# MSMEG_1114, Short chain dehydrogenase, Mycolicibacterium smegmatis [A0QRH0]

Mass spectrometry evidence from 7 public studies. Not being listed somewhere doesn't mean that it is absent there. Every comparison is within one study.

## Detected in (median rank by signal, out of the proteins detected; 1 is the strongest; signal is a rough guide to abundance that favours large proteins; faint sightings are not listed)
cultured cells  no. 1600 of 3200 (6 studies, 30 to 2200)

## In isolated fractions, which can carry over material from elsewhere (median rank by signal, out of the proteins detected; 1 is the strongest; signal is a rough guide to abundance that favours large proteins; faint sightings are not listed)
cultured cells, ribosomes  no. 190 of 3100 (1 study)
cultured cells, soluble fraction  no. 410 of 1600 (1 study)

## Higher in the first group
zinc-limited vs zinc-replete medium, in Mycolicibacterium smegmatis mc2155 wild-type cultures: quantified only in WT zinc-limited (n=3)

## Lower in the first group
heat shock 45 °C for 3 h vs 37 °C, wild type, in Mycolicibacterium smegmatis MC2 155 cultures grown in 7H9 medium: 1.6-fold (n=3)